== Bos taurus NDUFS8 (NADH dehydrogenase [ubiquinone] iron-sulfur protein 8, mitochondrial) ==

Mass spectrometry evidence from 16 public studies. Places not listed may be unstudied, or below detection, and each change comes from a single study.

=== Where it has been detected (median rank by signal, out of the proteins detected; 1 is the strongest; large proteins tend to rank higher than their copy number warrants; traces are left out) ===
- granulosa cells [#380 of 4100 (1 study)]
- sperm [#470 of 1700 (3 studies, 470 to 630)]
- cerebral cortex [#540 of 1200 (1 study)]
- skeletal muscle [#490 of 940 (1 study)]
- kidney [#1500 of 5200 (1 study)]
- myoblasts [#1500 of 4800 (1 study)]
- rumen epithelium [#1500 of 3000 (1 study)]
- corpus luteum [#1200 of 1700 (1 study)]
- blastocyst [#1400 of 2300 (1 study)]
- anterior pituitary [#2000 of 3800 (1 study)]
- arcuate nucleus [#2300 of 4300 (1 study)]
- testis [#2500 of 4400 (1 study)]

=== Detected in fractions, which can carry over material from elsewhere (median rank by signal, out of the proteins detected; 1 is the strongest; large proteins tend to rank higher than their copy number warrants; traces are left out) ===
- heart, mitochondria [#83 of 3500 (1 study)]
- rod outer segments, membranes [#590 of 2900 (1 study)]

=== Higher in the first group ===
- primary bovine myoblast lines derived from skeletal muscle and expanded in culture | conventional differentiation medium vs undifferentiated myoblasts in myoblast medium | 1.7x (n=2)

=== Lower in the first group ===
- corpus luteum of German Fleckvieh dairy cows | pregnancy month >7 vs month 1-2 | 1.7x (n=8)